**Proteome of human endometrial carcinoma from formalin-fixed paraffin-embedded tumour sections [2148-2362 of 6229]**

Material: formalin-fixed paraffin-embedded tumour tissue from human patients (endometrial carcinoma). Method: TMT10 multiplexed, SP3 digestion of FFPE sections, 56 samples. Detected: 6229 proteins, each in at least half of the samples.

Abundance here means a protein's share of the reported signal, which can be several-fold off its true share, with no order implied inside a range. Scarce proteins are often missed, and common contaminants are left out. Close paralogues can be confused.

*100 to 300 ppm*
* APOD Apolipoprotein D
* CDK12 Cyclin-dependent kinase 12
* COX6C Cytochrome c oxidase subunit 6C
* CRNKL1 Crooked neck-like protein 1
* CTBP2 C-terminal-binding protein 2
* CTDP1 RNA polymerase II subunit A C-terminal domain phosphatase
* EDC3 Enhancer of mRNA-decapping protein 3
* GYS1 Glycogen [starch] synthase, muscle
* MGMT Methylated-DNA--protein-cysteine methyltransferase
* NUP35 Nucleoporin NUP35
* S100A13 Protein S100-A13
* SETD3 Actin-histidine N-methyltransferase
* SH3BGRL3 SH3 domain-binding glutamic acid-rich-like protein 3
* SREK1 Splicing regulatory glutamine/lysine-rich protein 1
* SUOX Sulfite oxidase, mitochondrial

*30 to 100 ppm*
* AAK1 AP2-associated protein kinase 1
* ABRAXAS2 BRISC complex subunit Abraxas 2
* ACAD9 Complex I assembly factor ACAD9, mitochondrial
* ACADS Short-chain specific acyl-CoA dehydrogenase, mitochondrial
* ACOT2 Acyl-coenzyme A thioesterase 2, mitochondrial
* ACOT7 Cytosolic acyl coenzyme A thioester hydrolase
* ACOT9 Acyl-coenzyme A thioesterase 9, mitochondrial
* ACSL3 Fatty acid CoA ligase Acsl3
* ACSL5 Long-chain-fatty-acid--CoA ligase 5
* ADAM10 Disintegrin and metalloproteinase domain-containing protein 10
* AGO1 Protein argonaute-1
* AIF1 Allograft inflammatory factor 1
* AIP AH receptor-interacting protein
* AKAP1 A-kinase anchor protein 1, mitochondrial
* ANPEP Aminopeptidase N
* ARF4 ADP-ribosylation factor 4
* ARHGEF5 Rho guanine nucleotide exchange factor 5
* ARL8B ADP-ribosylation factor-like protein 8B
* ARPIN Arpin
* ARVCF Splicing regulator ARVCF
* ASAH1 Acid ceramidase
* ATG3 Ubiquitin-like-conjugating enzyme ATG3
* ATP5PF ATP synthase peripheral stalk subunit F6, mitochondrial
* AZGP1 Zinc-alpha-2-glycoprotein
* BAIAP2 BAR/IMD domain-containing adapter protein 2
* BTF3L4 Transcription factor BTF3 homolog 4
* CASP7 Caspase-7
* CCDC22 Coiled-coil domain-containing protein 22
* CCS Copper chaperone for superoxide dismutase
* CD63 CD63 antigen
* CDK1 Cyclin-dependent kinase 1
* CELSR1 Cadherin EGF LAG seven-pass G-type receptor 1
* CNPY3 Protein canopy homolog 3
* COG4 Conserved oligomeric Golgi complex subunit 4
* COG5 Conserved oligomeric Golgi complex subunit 5
* COL5A3 Collagen alpha-3(V) chain
* COL7A1 Collagen alpha-1(VII) chain
* COPS5 COP9 signalosome complex subunit 5
* COPS8 COP9 signalosome complex subunit 8
* CTSA Lysosomal protective protein
* CTSH Pro-cathepsin H
* CYC1 Cytochrome c1, heme protein, mitochondrial
* CYCS Cytochrome c
* DARS2 Aspartate--tRNA ligase, mitochondrial
* DDX54 ATP-dependent RNA helicase DDX54
* DHRS7 Dehydrogenase/reductase SDR family member 7
* DNAJC2 DnaJ homolog subfamily C member 2
* DNMT1 DNA (cytosine-5)-methyltransferase 1
* EFEMP2 EGF-containing fibulin-like extracellular matrix protein 2
* EIF2B5 Translation initiation factor eIF2B subunit epsilon
* EIF3K Eukaryotic translation initiation factor 3 subunit K
* EIF6 Eukaryotic translation initiation factor 6
* ELAPOR1 Endosome/lysosome-associated apoptosis and autophagy regulator 1
* ELMO2 Engulfment and cell motility protein 2
* ELOB Elongin-B
* ERGIC1 Endoplasmic reticulum-Golgi intermediate compartment protein 1
* ERMP1 Endoplasmic reticulum metallopeptidase 1
* ESRP1 Epithelial splicing regulatory protein 1
* FAM114A2 Protein FAM114A2
* FAM98A Protein FAM98A
* FBP1 Fructose-1,6-bisphosphatase 1
* FECH Ferrochelatase, mitochondrial
* FREM2 FRAS1-related extracellular matrix protein 2
* FTH1 Ferritin heavy chain
* G3BP2 Ras GTPase-activating protein-binding protein 2
* GNAQ Guanine nucleotide-binding protein G(q) subunit alpha
* GPATCH8 G patch domain-containing protein 8
* GRPEL1 GrpE protein homolog 1, mitochondrial
* GSTO1 Glutathione S-transferase omega-1
* H2BC26 Histone H2B type 3-B
* HEATR1 HEAT repeat-containing protein 1
* HEBP2 Heme-binding protein 2
* HINT2 Adenosine 5'-monophosphoramidase HINT2
* HMBS Porphobilinogen deaminase
* HMGA2 High mobility group protein HMGI-C
* HNRNPLL Heterogeneous nuclear ribonucleoprotein L-like
* HPRT1 Hypoxanthine-guanine phosphoribosyltransferase
* HSD17B8 (3R)-3-hydroxyacyl-CoA dehydrogenase
* HSPA12A Heat shock 70 kDa protein 12A
* HSPA14 Heat shock 70 kDa protein 14
* HSPA4L Heat shock 70 kDa protein 4L
* IRF2BP1 Interferon regulatory factor 2-binding protein 1
* IRF2BPL Probable E3 ubiquitin-protein ligase IRF2BPL
* ITSN2 Intersectin-2
* LAMP1 Lysosome-associated membrane glycoprotein 1
* LAS1L Ribosomal biogenesis protein LAS1L
* LCN2 Neutrophil gelatinase-associated lipocalin
* LDB3 LIM domain-binding protein 3
* LGALS9 Galectin-9
* LTV1 Protein LTV1 homolog
* MAT2B Methionine adenosyltransferase 2 subunit beta
* MESD LRP chaperone MESD
* METAP1 Methionine aminopeptidase 1
* MICAL3 [F-actin]-monooxygenase MICAL3
* MMAA Methylmalonic aciduria type A protein, mitochondrial
* MRPL12 Large ribosomal subunit protein bL12m
* MRPL15 Large ribosomal subunit protein uL15m
* MRPL39 Large ribosomal subunit protein mL39
* MRPS31 Small ribosomal subunit protein mS31
* MRPS5 Small ribosomal subunit protein uS5m
* MRPS9 Small ribosomal subunit protein uS9m
* MTCH2 Mitochondrial carrier homolog 2
* MYCBP2 E3 ubiquitin-protein ligase MYCBP2
* MYL12B Myosin regulatory light chain 12B
* NADK2 NAD kinase 2, mitochondrial
* NCAM1 Neural cell adhesion molecule 1
* NFXL1 NF-X1-type zinc finger protein NFXL1
* NIPSNAP1 Protein NipSnap homolog 1
* NOL6 Nucleolar protein 6
* NUDCD3 NudC domain-containing protein 3
* NUP107 Nuclear pore complex protein Nup107
* NUP58 Nucleoporin p58/p45
* OGT UDP-N-acetylglucosamine--peptide N-acetylglucosaminyltransferase 110 kDa subunit
* OLFML1 Olfactomedin-like protein 1
* PARN Poly(A)-specific ribonuclease PARN
* PDXK Pyridoxal kinase
* PES1 Pescadillo homolog
* PFDN1 Prefoldin subunit 1
* PGM2L1 Glucose 1,6-bisphosphate synthase
* PGP Glycerol-3-phosphate phosphatase
* PHC2 Polyhomeotic-like protein 2
* PLEKHA2 Pleckstrin homology domain-containing family A member 2
* PLEKHO2 Pleckstrin homology domain-containing family O member 2
* PLS1 Plastin-1
* PPIL1 Peptidyl-prolyl cis-trans isomerase-like 1
* PPP1CB Serine/threonine-protein phosphatase PP1-beta catalytic subunit
* PPP1R12B Protein phosphatase 1 regulatory subunit 12B
* PPP1R13L RelA-associated inhibitor
* PPP3CA Protein phosphatase 3 catalytic subunit alpha
* PPWD1 Peptidylprolyl isomerase domain and WD repeat-containing protein 1
* PRKCA Protein kinase C alpha type
* PSMB5 Proteasome subunit beta type-5
* PTPA Serine/threonine-protein phosphatase 2A activator
* QNG1 Queuosine 5'-phosphate N-glycosylase/hydrolase
* RABEP1 Rab GTPase-binding effector protein 1
* RAP1A Ras-related protein Rap-1A
* RB1 Retinoblastoma-associated protein
* RCOR3 REST corepressor 3
* RDH11 Retinol dehydrogenase 11
* RFC1 Replication factor C subunit 1
* RFC4 Replication factor C subunit 4
* RHOC Rho-related GTP-binding protein RhoC
* RNASET2 Ribonuclease T2
* RPA2 Replication protein A 32 kDa subunit
* RPAP3 RNA polymerase II-associated protein 3
* RPS6KA1 Ribosomal protein S6 kinase alpha-1
* RPS6KA3 Ribosomal protein S6 kinase alpha-3
* RRAS2 Ras-related protein R-Ras2
* RTN4 Reticulon-4
* SEC13 Protein SEC13 homolog
* SEC24A Protein transport protein Sec24A
* SEPTIN10 Septin-10
* SEPTIN6 Septin-6
* SGCD Delta-sarcoglycan
* SIRT5 NAD-dependent protein deacylase sirtuin-5, mitochondrial
* SLC25A1 Tricarboxylate transport protein, mitochondrial
* SLC39A7 Zinc transporter SLC39A7
* SLIRP SRA stem-loop-interacting RNA-binding protein, mitochondrial
* SMARCA2 SWI/SNF-related matrix-associated actin-dependent regulator of chromatin subfamily A member 2
* SMARCC1 SWI/SNF complex subunit SMARCC1
* SNRPE Small nuclear ribonucleoprotein E
* SOD3 Extracellular superoxide dismutase [Cu-Zn]
* SORT1 Sortilin
* SRC Proto-oncogene tyrosine-protein kinase Src
* STAT6 Signal transducer and activator of transcription 6
* STRIP1 Striatin-interacting protein 1
* STX18 Syntaxin-18
* STX5 Syntaxin-5
* SUMF2 Inactive C-alpha-formylglycine-generating enzyme 2
* TAP2 Antigen peptide transporter 2
* TATDN1 Deoxyribonuclease TATDN1
* TBC1D10B TBC1 domain family member 10B
* TBC1D9B TBC1 domain family member 9B
* TINAGL1 Tubulointerstitial nephritis antigen-like
* TMCO1 Calcium load-activated calcium channel
* TMEM263 Transmembrane protein 263
* TMSB10 Thymosin beta-10
* TMTC3 Protein O-mannosyl-transferase TMTC3
* TPD52 Tumor protein D52
* TPT1 Translationally-controlled tumor protein
* TSC22D4 TSC22 domain family protein 4
* TSFM Elongation factor Ts, mitochondrial
* TXNDC12 Thioredoxin domain-containing protein 12
* TXNRD2 Thioredoxin reductase 2, mitochondrial
* UBA3 NEDD8-activating enzyme E1 catalytic subunit
* UBA5 Ubiquitin-like modifier-activating enzyme 5
* UBE2D3 Ubiquitin-conjugating enzyme E2 D3
* UBLCP1 Ubiquitin-like domain-containing CTD phosphatase 1
* UBR5 E3 ubiquitin-protein ligase UBR5
* UTP14A U3 small nucleolar RNA-associated protein 14 homolog A
* VPS4A Vacuolar protein sorting-associated protein 4A
* VTA1 Vacuolar protein sorting-associated protein VTA1 homolog
* WDR43 WD repeat-containing protein 43
* WDR44 WD repeat-containing protein 44
* WDR91 WD repeat-containing protein 91
* WIPF1 WAS/WASL-interacting protein family member 1
* WIPI2 WD repeat domain phosphoinositide-interacting protein 2
* XIRP1 Xin actin-binding repeat-containing protein 1
* YME1L1 ATP-dependent zinc metalloprotease YME1L1
* ZNF622 Cytoplasmic 60S subunit biogenesis factor ZNF622